Title: Nfxl1 Nuclear transcription factor, X-box binding-like 1 in Mus musculus

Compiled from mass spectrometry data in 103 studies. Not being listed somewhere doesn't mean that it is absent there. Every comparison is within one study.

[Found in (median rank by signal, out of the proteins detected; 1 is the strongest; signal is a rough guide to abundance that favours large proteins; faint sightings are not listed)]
spermatogonia  rank 620 of 4600 (1 study)
mIMCD-3 cells  rank 960 of 4700 (1 study)
oocytes  rank 760 of 1800 (4 studies, 500 to 1000)
KP-1 cells  rank 1100 of 3600 (1 study)
N9 microglia  rank 1600 of 6300 (1 study)
ML-1 cells  rank 1700 of 7000 (1 study)
NSC-34 cells  rank 1700 of 6300 (1 study)
cortical astrocytes  rank 2100 of 6500 (1 study)
pancreatic islets  rank 2000 of 5900 (3 studies, 1500 to 3200)
immortalized bone marrow-derived macrophages  rank 1600 of 3200 (2 studies, 1500 to 1700)
bone marrow-derived macrophages  rank 2200 of 6100 (5 studies, 1000 to 3900)
subcutaneous white adipose tissue  rank 2200 of 6100 (1 study)
fibroblasts  rank 2600 of 7900 (1 study)
small intestine epithelium  rank 2100 of 4900 (1 study)
MH22a cells  rank 2500 of 6300 (1 study)
KPK cells  rank 2000 of 3700 (1 study)
MIN6 cells  rank 2400 of 5600 (2 studies, 1700 to 3200)
Th2 cells  rank 2900 of 7200 (1 study)
preosteoclasts  rank 2500 of 5600 (1 study)
retinal progenitor cells  rank 2300 of 4700 (1 study)
blood progenitor cells  rank 3100 of 8300 (1 study)
colon  rank 3000 of 7500 (1 study)
NIH-3T3 cells  rank 2600 of 5400 (2 studies, 660 to 4500)
podocytes  rank 3100 of 7400 (1 study)
cancer-associated fibroblasts  rank 2700 of 5500 (1 study)
hepatocytes  rank 3100 of 7100 (2 studies, 2600 to 3500)
embryo  rank 2800 of 5700 (1 study)
bone marrow inflammatory monocytes  rank 3100 of 6700 (1 study)
pancreas  rank 3400 of 7900 (1 study)
B16 cells  rank 2900 of 5600 (1 study)
gastruloids  rank 2900 of 5500 (1 study)
embryonic fibroblasts  rank 3300 of 6900 (6 studies, 1900 to 5600)
B cells  rank 3500 of 7500 (1 study)
large intestine  rank 3400 of 7300 (1 study)
intestinal epithelial cells  rank 3400 of 7300 (1 study)
full-grown oocytes  rank 2700 of 4200 (1 study)
CGR8 cells  rank 3300 of 6000 (1 study)
testis  rank 3500 of 6600 (4 studies, 2100 to 5200)
primary neurons  rank 4200 of 9200 (1 study)
hepatoma cells  rank 4100 of 8600 (1 study)
microglia  rank 3700 of 6700 (2 studies, 3300 to 4000)
head  rank 3400 of 5800 (1 study)
liver sinusoidal endothelial cells  rank 3600 of 6500 (1 study)
liver  rank 3600 of 6400 (13 studies, middle half 3000 to 4500)
embryonic stem cells  rank 3500 of 5900 (4 studies, 3200 to 3900)
anterior presomitic mesoderm  rank 4000 of 7500 (1 study)
LM3 cells  rank 3500 of 5800 (1 study)
somites  rank 4000 of 7500 (1 study)
posterior presomitic mesoderm  rank 4000 of 7400 (1 study)
small intestine  rank 3300 of 5200 (1 study)
IMG microglial cells  rank 4100 of 7700 (2 studies, 3900 to 4400)
CD4+ T cells  rank 4000 of 7100 (1 study)
glomeruli  rank 4700 of 9700 (1 study)
mini-oocytes  rank 3700 of 6000 (1 study)
pluripotent stem cells  rank 4000 of 7000 (1 study)
stomach  rank 4200 of 7400 (2 studies, 3900 to 4400)
Ba/F3 cells  rank 3800 of 5700 (1 study)
lung fibroblasts  rank 4500 of 7100 (1 study)
BV-2 cells  rank 4900 of 8100 (1 study)
intestine  rank 4900 of 8000 (1 study)
pancreatic cancer cells  rank 4600 of 7100 (1 study)
kidney tubules  rank 4400 of 6600 (1 study)
lymph node T cells  rank 4600 of 7000 (1 study)
splenic red pulp macrophages  rank 4400 of 6400 (1 study)
thoracic aorta  rank 4900 of 7900 (1 study)
lung  rank 4800 of 7400 (2 studies, 4500 to 5200)
cultured microglia  rank 4700 of 7000 (1 study)
forebrain  rank 5200 of 7600 (1 study)
thymus  rank 5400 of 8000 (1 study)
kidney  rank 6300 of 11000 (1 study)
brain  rank 7000 of 11000 (1 study)

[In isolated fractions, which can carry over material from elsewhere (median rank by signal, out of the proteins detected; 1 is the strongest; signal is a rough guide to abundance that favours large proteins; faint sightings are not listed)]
liver, extracellular matrix  rank 92 of 2800 (1 study)

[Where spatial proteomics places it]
endoplasmic reticulum  cortical neurons

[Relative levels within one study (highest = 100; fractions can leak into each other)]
liver 100, kidney 63, brain 48
subcutaneous white adipose tissue 100, skeletal muscle 59, large intestine 51, small intestine 45, down to brain 21

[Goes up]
MYCi361 vs untreated, both activated, in primary B cells from mouse lymph nodes: 1.5-fold (n=3)
TLR9 ligand added vs none, in wild-type B cells stimulated with anti-IgM and anti-CD40, in splenic CD23+ B cells from mice, purified and stimulated in vitro: 1.8-fold (n=4)
TLR9 ligand added vs none, in Rock1 knockout B cells stimulated with anti-IgM and anti-CD40, in splenic CD23+ B cells from mice, purified and stimulated in vitro: 1.8-fold (n=4)
CD3/CD28 activation for 48 h vs non-stimulated, empty vector, in primary CD4+ T cells from mice transduced with an empty vector: 1.6-fold (n=4)
72 h of epiblast-like cell induction vs untreated, in mouse embryonic stem cells (E14TG2a) differentiated towards epiblast-like cells: 1.5-fold (n=4)
wild-type Citrobacter rodentium infection vs uninfected, in intestinal epithelial cells isolated from the colon of mice: 1.5-fold (n=2)
ethanol vs untreated, in wild-type cells, in mouse kidney medullary (KM) cells: quantified only in WT EtOH (n=3)
Slc33a1 knockout with empty vector vs Slc33a1 cDNA add-back, in Slc33a1 knockout KPK mouse lung cancer cells: 1.3-fold (n=3)
32 °C vs 37 °C, both in 350 mOsm/l medium, in quiescent primary lung fibroblasts from mice, grown to confluence in culture: 1.7-fold (n=2)
LPS (100 ng/ml, 24 h) vs untrained, in macrophages differentiated in culture from mouse Hoxb8 progenitors with M-CSF: 1.9-fold (n=4)
poly(I:C) (10 µg/ml, 24 h) vs untrained, in macrophages differentiated in culture from mouse Hoxb8 progenitors with M-CSF: 2-fold (n=4)
cycloheximide vs control, in mouse NIH/3T3 fibroblasts: 1.8-fold (n=4)
postnatal day 15 vs day 10, in oocytes isolated from mouse ovaries: 1.5-fold (n=6)
LPS vs untreated, in ROSA control knockout cells, in RAW264.7-Dox-Cas9 mouse macrophage cells with Cas9 induced by doxycycline: 1.6-fold (n=3)

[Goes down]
anti-IgM (40 h) vs naive, in B cells purified from lymph nodes of adult C57BL/6 mice: 1.9-fold (n=3)
4 weeks vs 1 week of age, in brain of C57BL/6J mice: 1.6-fold (n=9)
PD184352 (2 uM) vs no inhibitor, both GP33-stimulated for 24 h, in CD8 T cells sorted from lymph nodes of P14 TCR-transgenic mice after in vitro peptide stimulation: 2.3-fold (n=3)
serum/LIF steady state vs 2iL ground state, in mouse E14Tg2a embryonic stem cells: quantified only in 2iL ground state (n=3)
2iL to serum/LIF for 7 days vs 2iL, in mouse E14Tg2a embryonic stem cells: quantified only in 2iL ground state (n=3)
48 h vs 0 h, in mouse embryonic stem cell-derived gastruloids: 1.6-fold (n=3)
4 weeks vs 1 week of age, in kidney of C57BL/6J mice: 2.3-fold (n=10)
450 mOsm/l medium vs 350 mOsm/l control, both at 37 °C, in quiescent primary lung fibroblasts from mice, grown to confluence in culture: 1.9-fold (n=2)
4F mini-oocytes (day 21) vs in vivo fully grown oocytes, in oocyte-like cells (mini-oocytes) induced in culture from mouse embryonic stem cells vs fully grown oocytes collected from ovaries of mice: 1.7-fold (n=3)
8F mini-oocytes (day 21) vs in vivo fully grown oocytes, in oocyte-like cells (mini-oocytes) induced in culture from mouse embryonic stem cells vs fully grown oocytes collected from ovaries of mice: 2.4-fold (n=3)

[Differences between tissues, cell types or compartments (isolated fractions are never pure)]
kidney vs liver, ZT7, in Mus musculus nuclear extract: 3.1-fold lower (n=3)
liver vs brain, in Mus musculus: 2.1-fold higher (n=2)
lung vs liver, ZT7, in Mus musculus nuclear extract: 2.6-fold lower (n=3)

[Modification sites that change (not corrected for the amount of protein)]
S363 phosphorylation (E9Q8I7): 450 mOsm/l medium vs 350 mOsm/l control, both at 37 °C, in quiescent primary lung fibroblasts from mice, grown to confluence in culture: 2.1-fold lower (n=2)
S715 phosphorylation (E9Q8I7): human ULK1 re-expression vs vector control, both starved in HBSS, in ULK1/ULK2 double knockout mouse embryonic fibroblasts: 4.1-fold higher (n=5)